## Proteasome subunit alpha type-3 (PSMA3), Homo sapiens (entries 1 to 251 of 1258)

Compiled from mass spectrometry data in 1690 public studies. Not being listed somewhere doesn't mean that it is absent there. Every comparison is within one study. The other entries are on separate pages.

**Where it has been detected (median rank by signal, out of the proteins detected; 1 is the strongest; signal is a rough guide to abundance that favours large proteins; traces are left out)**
* IMR-90 cells; no. 100 of 7500 (1 study)
* iPSC-derived retinal pigment epithelium; no. 110 of 7600 (1 study)
* Mast97 cells; no. 150 of 8700 (1 study)
* MAST109 cells; no. 180 of 8700 (1 study)
* KCNR cells; no. 210 of 8700 (1 study)
* telencephalic organoids; no. 180 of 5900 (1 study)
* mural thrombus; no. 100 of 1700 (1 study)
* 293T cells (Homo sapiens with Severe acute respiratory syndrome coronavirus 2); no. 220 of 7600 (1 study)
* iPSC-derived dopaminergic neurons; no. 240 of 8800 (1 study)
* OV81.2 cells; no. 210 of 7200 (1 study)
* double-positive cells; no. 210 of 5800 (1 study)
* MDA-MB-415 cells; no. 180 of 4000 (1 study)
* neurons; no. 220 of 5800 (1 study)
* SW1463 cells; no. 280 of 8600 (1 study)
* Burkitt lymphoma tumor; no. 220 of 4900 (1 study)
* iPSC-derived astrocytes (Homo sapiens with JC polyomavirus); no. 280 of 7600 (1 study)
* U1 cells (Homo sapiens with Human immunodeficiency virus 1); no. 260 of 6400 (1 study)
* cultured adipocytes; no. 260 of 6000 (1 study)
* MFM223 and MDA-MB-231 cells; no. 280 of 6900 (1 study)
* H1792 cells; no. 190 of 2900 (1 study)
* PSN1 cells; no. 330 of 8900 (1 study)
* DAOY cells; no. 280 of 5900 (2 studies, 260 to 280)
* T2 cells; no. 240 of 4700 (1 study)
* pancreatic stroma; no. 160 of 2000 (1 study)
* HEK293 Flp-In cells; no. 350 of 8400 (1 study)
* HCC1937 cells; no. 240 of 4100 (1 study)
* pericytes; no. 310 of 6500 (1 study)
* DU145 cells; no. 320 of 6200 (2 studies, 290 to 350)
* patient-derived tumoroids; no. 330 of 6600 (1 study)
* OECM-1 cells; no. 340 of 6700 (1 study)
* B-ALL cells; no. 180 of 1800 (1 study)
* BLM cells; no. 360 of 7700 (1 study)
* IGROV1 cells; no. 300 of 5200 (1 study)
* semen; no. 180 of 1800 (1 study)
* A431 cells; no. 330 of 6200 (4 studies, 260 to 330)
* WM239A cells; no. 360 of 7200 (1 study)
* trophectoderm-like cells; no. 390 of 8600 (1 study)
* Panc 10.05 cells; no. 320 of 5500 (1 study)
* SK-MEL-147 cells; no. 380 of 8000 (1 study)
* pancreatic neuroendocrine neoplasm; no. 360 of 7000 (1 study)
* ES-2 cells; no. 300 of 4800 (1 study)
* neural stem cells; no. 400 of 8400 (2 studies, 290 to 510)
* LS1034 cells; no. 390 of 7900 (1 study)
* leukemic stem/progenitor cells; no. 390 of 7800 (1 study)
* RD cells; no. 390 of 7700 (2 studies, 380 to 400)
* NIH:OVCAR-3 cells; no. 320 of 4900 (1 study)
* skin-derived mast cells; no. 290 of 4100 (1 study)
* mobilized peripheral blood CD34+ cells; no. 410 of 8300 (1 study)
* pericytes (Homo sapiens with Human immunodeficiency virus 1 with Severe acute respiratory syndrome coronavirus 2); no. 370 of 6500 (1 study)
* BxPC-3 cells; no. 270 of 3300 (3 studies, 270 to 640)
* HaCaT cells (Homo sapiens with Human alphaherpesvirus 1); no. 350 of 5800 (1 study)
* Flp-In 293 cells; no. 410 of 7700 (1 study)
* Jurkat cells; no. 340 of 5000 (20 studies, middle half 260 to 390)
* MEL202 R625G-DEG cells; no. 430 of 7900 (1 study)
* KM12L4a cells; no. 360 of 5600 (1 study)
* cultured cancer cells; no. 440 of 8300 (1 study)
* Ramos cells; no. 330 of 4500 (5 studies, 270 to 410)
* stratum corneum; no. 290 of 3500 (1 study)
* JHOC-5 cells; no. 410 of 6900 (2 studies, 300 to 520)
* SNU-423 cells; no. 410 of 6600 (1 study)
* metastatic pancreatic ductal adenocarcinoma tumor; no. 420 of 7000 (1 study)
* hematopoietic stem cells; no. 300 of 3500 (1 study)
* stem cell-derived cardiomyocyte aggregates; no. 320 of 4000 (1 study)
* T-ALL cells; no. 350 of 4800 (2 studies, 260 to 440)
* vertebra; no. 390 of 5700 (1 study)
* KM12SM cells; no. 420 of 6700 (1 study)
* seminal plasma; no. 140 of 780 (1 study)
* pericytes (Homo sapiens with Severe acute respiratory syndrome coronavirus 2); no. 420 of 6500 (1 study)
* 293T cells; no. 380 of 5400 (2 studies, 220 to 530)
* H9 embryonic stem cells; no. 350 of 4600 (1 study)
* OVSAHO cells; no. 370 of 5000 (1 study)
* Huh7 cells (Homo sapiens with SARS coronavirus); no. 420 of 6500 (1 study)
* imBMEP-A cells; no. 310 of 3500 (1 study)
* LUHMES cells; no. 360 of 4700 (2 studies, 230 to 500)
* SNU-387 cells; no. 420 of 6300 (2 studies, 260 to 580)
* pelvis; no. 390 of 5400 (1 study)
* KURAMOCHI cells; no. 380 of 5100 (1 study)
* HPNE cells; no. 370 of 4900 (1 study)
* NCI-H660 cells; no. 520 of 9500 (1 study)
* bone marrow; no. 330 of 3800 (2 studies, 320 to 340)
* SD-1 cells; no. 400 of 5700 (1 study)
* head and neck squamous cell carcinoma tumor; no. 520 of 9200 (1 study)
* reticulocytes; no. 180 of 1200 (1 study)
* SCaBER cells; no. 400 of 5400 (1 study)
* Hep3B2.1-7 cells; no. 440 of 6600 (1 study)
* OVCAR-8 cells; no. 430 of 6000 (3 studies, 400 to 2000)
* Calu-3 cells (Homo sapiens with Severe acute respiratory syndrome coronavirus 2); no. 470 of 7400 (4 studies, 380 to 750)
* lung adenocarcinoma cells; no. 410 of 5600 (3 studies, 240 to 700)
* articular chondrocytes; no. 470 of 7200 (1 study)
* skull; no. 360 of 4200 (2 studies, 290 to 430)
* K562 cells; no. 430 of 5900 (23 studies, middle half 380 to 590)
* SW480 cells; no. 450 of 6500 (9 studies, middle half 380 to 530)
* Calu-3 cells; no. 490 of 7400 (2 studies, 380 to 600)
* alveoli; no. 210 of 1400 (1 study)
* A1847 cells; no. 380 of 4400 (1 study)
* BT-474 cells; no. 440 of 5800 (4 studies, 330 to 1900)
* mesangial cells; no. 470 of 6800 (1 study)
* OKF6/TERT1 cells; no. 370 of 4100 (1 study)
* MOLT-4 cells; no. 430 of 5600 (2 studies)
* RMG-1 cells; no. 290 of 2500 (1 study)
* ChiPS4 cells; no. 360 of 3900 (1 study)
* SK-N-BE(2) cells; no. 470 of 6600 (2 studies, 180 to 750)
* differentiated neurons; no. 330 of 3200 (1 study)
* activated CD4+ T cells; no. 340 of 3400 (1 study)
* gingival fibroblasts (Homo sapiens with Human alphaherpesvirus 1); no. 420 of 5200 (1 study)
* PC-3 cells; no. 440 of 5800 (10 studies, middle half 330 to 580)
* LS180 cells; no. 610 of 11000 (1 study)
* SEM cells; no. 530 of 8100 (1 study)
* neural progenitor cells; no. 440 of 5700 (5 studies, 210 to 750)
* induced neurons; no. 450 of 5900 (5 studies, 280 to 1700)
* hepatic progenitor cells; no. 340 of 3400 (1 study)
* KM12C cells; no. 480 of 6800 (1 study)
* small airway; no. 300 of 2600 (1 study)
* SCC61 cells; no. 340 of 3300 (1 study)
* iPSC-derived cardiomyocyte differentiation culture; no. 390 of 4400 (1 study)
* pancreatic β-like cell spheroids; no. 290 of 2400 (1 study)
* choroid plexus organoids; no. 470 of 6300 (1 study)
* A549 cells (Homo sapiens with Influenza A virus); no. 500 of 7100 (4 studies, 320 to 990)
* Caco-2 cells; no. 410 of 4900 (6 studies, 350 to 460)
* Ishikawa cells; no. 430 of 5400 (2 studies, 340 to 530)
* T cells; no. 360 of 3700 (7 studies, 83 to 440)
* SK-MEL-2 cells; no. 480 of 6600 (1 study)
* induced pluripotent stem cells; no. 500 of 7000 (20 studies, middle half 410 to 690)
* intervertebral disc; no. 220 of 1400 (1 study)
* iPSC-derived midbrain dopaminergic neurons; no. 500 of 6800 (2 studies, 380 to 610)
* Ewing sarcoma cells; no. 520 of 7300 (1 study)
* pelvis bone marrow; no. 450 of 5500 (1 study)
* adipose tissue mast cells; no. 330 of 3000 (1 study)
* mature monocyte-derived dendritic cells (Homo sapiens with human herpesvirus 2); no. 370 of 3800 (1 study)
* CD4+CCR6+ T cells; no. 430 of 5000 (1 study)
* NCI-H1975 cells; no. 450 of 5500 (2 studies, 400 to 500)
* limbal epithelial stem cells; no. 390 of 4100 (1 study)
* A375 cells; no. 460 of 5800 (15 studies, middle half 420 to 660)
* jejunal mucosa; no. 490 of 6400 (1 study)
* LNCaP cells; no. 430 of 5000 (8 studies, middle half 350 to 750)
* pancreatic duct-like organoids; no. 440 of 5200 (2 studies, 230 to 650)
* CD8+ T cell clones; no. 330 of 2800 (1 study)
* WaGa cells (Homo sapiens with Merkel cell polyomavirus); no. 400 of 4200 (1 study)
* BT-20 cells; no. 480 of 6000 (2 studies, 230 to 720)
* iPSC-derived myoblasts; no. 460 of 5700 (1 study)
* Kasumi-1 cells; no. 410 of 4500 (3 studies, 400 to 750)
* prostate cancer organoids; no. 520 of 7100 (1 study)
* peripheral blood leukocytes; no. 400 of 4100 (1 study)
* vertebra bone marrow; no. 460 of 5400 (1 study)
* MKL-1 cells (Homo sapiens with Merkel cell polyomavirus); no. 390 of 3900 (1 study)
* astrocytes (Homo sapiens with Severe acute respiratory syndrome coronavirus 2); no. 470 of 5600 (1 study)
* CD4+ CAR-T cells; no. 450 of 5100 (1 study)
* monocyte-derived mature dendritic cells (Homo sapiens with Human alphaherpesvirus 2); no. 390 of 3900 (1 study)
* upper respiratory tract swabs (Homo sapiens with Severe acute respiratory syndrome coronavirus 2); no. 220 of 1200 (1 study)
* MV4-11 cells; no. 500 of 6300 (6 studies, 190 to 660)
* ALL-SIL cells; no. 360 of 3300 (1 study)
* kidney tubular epithelial cells; no. 600 of 9200 (1 study)
* 143B cells; no. 420 of 4500 (1 study)
* RERF-LC-KJ cells; no. 360 of 3300 (1 study)
* QBI-293 cells; no. 530 of 7000 (1 study)
* Huh7 cells (Homo sapiens with Severe acute respiratory syndrome coronavirus 2); no. 480 of 5900 (2 studies, 320 to 650)
* thymus; no. 350 of 3100 (1 study)
* 1321N1 cells; no. 660 of 11000 (1 study)
* melanoma; no. 540 of 7300 (3 studies, 280 to 830)
* SIG-M5 cells; no. 490 of 5800 (1 study)
* HPAF-II cells; no. 390 of 3800 (2 studies, 330 to 460)
* CaOV3 cells; no. 450 of 5000 (1 study)
* MD55A3 cells; no. 560 of 7700 (1 study)
* pancreatic cancer cells; no. 510 of 6300 (3 studies, 470 to 680)
* cancer-associated fibroblasts; no. 520 of 6700 (2 studies, 340 to 710)
* chronic lymphocytic leukemia cells; no. 400 of 3800 (3 studies, 340 to 400)
* cerebral organoids; no. 470 of 5400 (9 studies, middle half 390 to 710)
* astrocytes (Homo sapiens with Human immunodeficiency virus 1 with Severe acute respiratory syndrome coronavirus 2); no. 480 of 5600 (1 study)
* microglia; no. 550 of 7200 (1 study)
* middle temporal gyrus; no. 370 of 3200 (1 study)
* CD4+ T cells; no. 460 of 5200 (4 studies, 390 to 1900)
* lung alveoli; no. 270 of 1700 (1 study)
* JeKo-1 cells; no. 480 of 5500 (1 study)
* tumor interstitial fluid; no. 240 of 1400 (2 studies, 220 to 260)
* DKFZ-BT40 cells; no. 490 of 5600 (1 study)
* MIA PaCa-2 cells; no. 460 of 5100 (13 studies, middle half 400 to 560)
* epidermis of skin equivalent; no. 390 of 3700 (1 study)
* LPS141 cells; no. 530 of 6600 (1 study)
* urothelial tumor cells; no. 400 of 3700 (1 study)
* naive T cells; no. 480 of 5400 (1 study)
* NT2 cells; no. 510 of 6100 (2 studies, 260 to 770)
* HSB-2 cells; no. 380 of 3300 (1 study)
* SQ20B cells; no. 380 of 3200 (1 study)
* A549 cells; no. 520 of 6200 (32 studies, middle half 390 to 670)
* HT-1080 cells; no. 470 of 5000 (5 studies, 310 to 1400)
* CD34+ hematopoietic stem/progenitor cells; no. 550 of 7000 (1 study)
* red blood cells; no. 160 of 550 (7 studies, 100 to 210)
* lymphoma cell lines; no. 630 of 9100 (1 study)
* HD-MB03 cells; no. 440 of 4300 (2 studies, 350 to 530)
* uterine fluid; no. 330 of 2400 (1 study)
* MOLM-13 cells; no. 470 of 4800 (4 studies, 270 to 660)
* dermal fibroblasts; no. 490 of 5300 (10 studies, middle half 380 to 770)
* cartilage chondrocytes; no. 370 of 3100 (1 study)
* mature scar; no. 250 of 1400 (1 study)
* neuroepithelial stem cells; no. 380 of 3200 (1 study)
* HL-60 cells; no. 460 of 4600 (6 studies, 240 to 750)
* nasal epithelium ALI culture (Homo sapiens with Severe acute respiratory syndrome coronavirus 2); no. 440 of 4300 (1 study)
* A673 cells; no. 520 of 5900 (2 studies, 320 to 730)
* SH-SY5Y cells; no. 570 of 7100 (16 studies, middle half 540 to 760)
* NCI-H23 cells; no. 500 of 5400 (2 studies, 350 to 660)
* HAP1 cells; no. 570 of 7000 (12 studies, middle half 380 to 730)
* cancer cell lines; no. 570 of 6900 (2 studies, 520 to 620)
* SaOS-2 cells; no. 500 of 5400 (2 studies, 270 to 730)
* nasal epithelium ALI culture; no. 450 of 4300 (1 study)
* SNU-C5 cells (Homo sapiens with Escherichia coli); no. 650 of 9100 (1 study)
* BT40 cells; no. 470 of 4600 (1 study)
* HK-2 cells; no. 470 of 4600 (2 studies, 260 to 670)
* enteroids; no. 550 of 6300 (1 study)
* KG-1a cells; no. 530 of 6000 (1 study)
* MRC-5 cells (Homo sapiens with Simian adenovirus Y25 with Severe acute respiratory syndrome coronavirus 2); no. 530 of 5900 (1 study)
* valve interstitial cells; no. 600 of 7600 (1 study)
* medulloblastoma tumor; no. 630 of 8300 (1 study)
* LS174T cells; no. 480 of 4700 (2 studies, 420 to 540)
* GSC456 glioblastoma stem cells; no. 580 of 7000 (1 study)
* BJ-5ta cells; no. 560 of 6400 (1 study)
* Merkel cell carcinoma xenograft tumor (Homo sapiens with Mus musculus); no. 720 of 11000 (1 study)
* SNU-C5 cells; no. 620 of 8000 (1 study)
* HSMM-C3 cells; no. 450 of 4100 (1 study)
* triple-negative breast cancer cells; no. 330 of 2300 (1 study)
* HFF-1 cells (Homo sapiens with Human betaherpesvirus 5); no. 500 of 5100 (1 study)
* induced regulatory T cells; no. 410 of 3500 (1 study)
* honeycomb cyst airway; no. 420 of 3500 (1 study)
* jejunal enteroids; no. 570 of 6700 (1 study)
* T24 cells; no. 460 of 4400 (4 studies, 300 to 520)
* brainstem organoids; no. 380 of 3000 (1 study)
* stem cell-derived cerebral organoids; no. 520 of 5600 (1 study)
* SKOV3-IP1 cells; no. 560 of 6300 (1 study)
* sensorimotor cortex; no. 400 of 3200 (1 study)
* WI-38 cells; no. 350 of 2500 (1 study)
* H4 neuroglioma cells; no. 420 of 3500 (1 study)
* MUTZ-3 cells; no. 460 of 4200 (1 study)
* HEL cells; no. 530 of 5500 (1 study)
* ascending colon; no. 340 of 2300 (1 study)
* HUVEC; no. 550 of 6000 (7 studies, 360 to 1300)
* OCI-AML5 cells; no. 550 of 5900 (1 study)
* SiHa cells (Homo sapiens with Human papillomavirus type 16); no. 450 of 3900 (1 study)
* monocyte-derived mature dendritic cells; no. 450 of 3900 (1 study)
* H1299 cells; no. 610 of 7300 (3 studies, 350 to 700)
* OE19 cells; no. 410 of 3200 (1 study)
* memory T cells; no. 530 of 5500 (1 study)
* jejunal enterocytes; no. 560 of 6200 (1 study)
* mammary epithelial and breast cancer cell lines; no. 470 of 4300 (1 study)
* sperm; no. 370 of 2600 (9 studies, middle half 130 to 450)
* embryonic stem cells; no. 610 of 7100 (6 studies, 360 to 960)
* OVCAR-3 cells; no. 620 of 7300 (3 studies, 260 to 860)
* brain endothelial cells; no. 670 of 8500 (1 study)
* MM6 cells; no. 560 of 5900 (1 study)
* monocyte-derived mature dendritic cells (Homo sapiens with Human alphaherpesvirus 1); no. 450 of 3900 (1 study)
* skin organoid epidermis; no. 610 of 7100 (1 study)
* 22Rv1 cells; no. 520 of 5100 (9 studies, middle half 480 to 830)
* fibroblasts (Homo sapiens with human cytomegalovirus); no. 590 of 6600 (1 study)